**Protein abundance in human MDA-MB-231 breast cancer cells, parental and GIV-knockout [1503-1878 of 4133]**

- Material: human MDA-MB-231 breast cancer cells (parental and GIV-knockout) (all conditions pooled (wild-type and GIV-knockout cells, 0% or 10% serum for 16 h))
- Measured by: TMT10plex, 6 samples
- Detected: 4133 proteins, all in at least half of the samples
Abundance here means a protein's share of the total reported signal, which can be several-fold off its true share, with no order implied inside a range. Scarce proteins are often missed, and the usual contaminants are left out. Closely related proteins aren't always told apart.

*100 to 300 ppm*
- AATF
- AKAP8L
- AP1B1
- APOOL
- ATP2B1
- BAG6
- BANF1
- CCDC124
- CGAS
- CHMP5
- CKB
- CRNKL1
- CSTF1
- CTNNBL1
- DDX56
- DHX29
- DLG1
- DMAP1
- ECH1
- ELOC
- EMD
- EPB41L1
- FAF2
- FOLR1
- GAPVD1
- GATAD2B
- GIPC1
- GNAS
- H1-5
- H1-6
- HBS1L
- HDAC1
- HEXA
- HIBADH
- LARP4B
- MBD3
- ME1
- MSH2
- NAA10
- NCSTN
- NDUFV2
- NEXN
- NLN
- NOC3L
- NOL7
- OSBPL8
- PHF5A
- POLR1E
- PPIL1
- PSMB8
- PSMD9
- PSME1
- PTPA
- PTPN11
- PTPRJ
- PTTG1IP
- PURB
- RAD23A
- RBBP7
- RBM12B
- RBM42
- REXO4
- RFTN1
- RPP30
- RPRD1B
- RPS24
- SCCPDH
- SEC62
- SFN
- SLC7A5
- SNRPB
- SNX2
- SPAG9
- SPCS2
- STT3B
- STUB1
- SURF6
- TBL3
- TES
- TGFBI
- THYN1
- TMEM263
- TP53BP1
- TRNT1
- TTC1
- TUBA1C
- TUBG1
- TWF1
- UBE2I
- UNC45A
- USP10
- UTP15
- UTP3
- YWHAH
- ZFP42

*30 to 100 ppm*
- AASDHPPT
- ABCF3
- ACAA1
- ACBD3
- ACSL5
- AFAP1
- AK2
- AKAP8
- ALG2
- AP2A2
- AQR
- ARF4
- ARFGAP1
- ARL6IP5
- ATAD3A
- ATOX1
- ATP5F1D
- ATP5IF1
- ATP5PD
- ATP6AP2
- BAG2
- BCCIP
- BIN1
- BLMH
- BLVRB
- BPNT1
- BPNT2
- BRD4
- BTF3L4
- BZW2
- CALD1
- CARS2
- CASK
- CD46
- CD9
- CDA
- CDC27
- CDKN2AIP
- CHMP2A
- CHMP4B
- CLINT1
- CMBL
- CNOT1
- COA7
- COASY
- COPS5
- CPSF3
- CPT2
- CTNNB1
- CTSA
- CYC1
- CYRIB
- DDT
- DDX41
- DHCR24
- DHCR7
- DNAJC10
- DNASE2
- DNTTIP1
- DPYSL3
- DRG2
- DUT
- DYNC1LI2
- ECI1
- EDC4
- EIF2B1
- EIF2B4
- EIF6
- EMC2
- EPDR1
- EPS8L2
- ERAL1
- ERBIN
- ERC1
- ERLEC1
- ESD
- ESF1
- ETHE1
- EXOSC1
- EXOSC3
- EXOSC6
- EXOSC7
- FADS2
- FAHD1
- FAU
- FKBP5
- FOSL2
- FXR2
- GALE
- GBE1
- GBP1
- GCDH
- GDF15
- GGCT
- GHITM
- GLB1
- GMFB
- GNAI2
- GNPDA1
- GOLGA2
- GOLGA4
- GPKOW
- GPRC5A
- H2AX
- HDAC2
- HINT2
- HLA-DRA
- HMBS
- HMGA2
- HNRNPCL1
- HTRA1
- IDH3G
- IFI35
- IFIT3
- IMPA1
- IMPDH1
- IRF2BP2
- KYNU
- LACTB2
- LAMP2
- LANCL1
- LARP4
- LIG3
- LIN7C
- LPCAT1
- LPP
- LSS
- LUC7L
- LYN
- MAN2A1
- MANF
- MAPK14
- MARCKSL1
- MAVS
- MBLAC2
- MBOAT7
- MCMBP
- MDN1
- MEAF6
- MMUT
- MPHOSPH8
- MRPL14
- MRPL27
- MRPL38
- MRPL45
- MRPL46
- MRPS2
- MRPS34
- MTAP
- MTERF3
- MTIF2
- NAXE
- NCAPG
- NCBP3
- NDC80
- NDUFA11
- NDUFA8
- NECTIN2
- NELFE
- NFIC
- NIPSNAP1
- NIPSNAP2
- NOL10
- NOL6
- NOP53
- NSDHL
- NT5C3A
- NUP88
- OSBP
- PAFAH1B3
- PAPSS2
- PAWR
- PBRM1
- PDCD6
- PEX14
- PIGS
- PKN2
- PLD3
- PML
- PMM2
- PNKP
- POGLUT3
- POLR1A
- POLR1C
- PPCS
- PPL
- PPM1F
- PPP1R13L
- PPP1R2
- PRC1
- PRRC2A
- PRSS23
- PSMD12
- PTK7
- PTPN2
- PTRH2
- PWP2
- QNG1
- RAB10
- RAB18
- RAB3GAP1
- RAB6A
- RAC2
- RAI14
- RALA
- RANBP3
- RBBP4
- RBM27
- RBM6
- RMDN1
- RNF20
- ROCK2
- RP2
- RPL36A
- RPL36AL
- RPL38
- RPLP1
- RPS10
- RPS27A
- RPS28
- RPS6KA3
- RRP1B
- RRP7A
- RRP8
- SDF2
- SEH1L
- SH3GL1
- SIN3A
- SLC4A1AP
- SMAP
- SMARCE1
- SNRPD2
- SNX6
- SPR
- SPTLC1
- SRI
- SRP14
- STIM1
- STXBP2
- SUN1
- SUPV3L1
- TACO1
- TARS2
- TGOLN2
- THOP1
- TIPRL
- TM9SF3
- TM9SF4
- TMEM214
- TMEM33
- TMOD2
- TOR1AIP2
- TOX4
- TPD52L2
- TPM4
- TPP1
- TRIP13
- TRIR
- TRMT112
- TST
- TTLL12
- TUBA4A
- TUBB4B
- TXNDC17
- UBAP2
- UBLCP1
- UBXN1
- UFSP2
- UHRF1
- UQCRB
- UTP18
- WDR33
- WIZ
- WRNIP1
- YARS2
- YTHDC1
- ZC3H13
- ZC3H4
- ZNF326
- ZNF638
- ZRANB2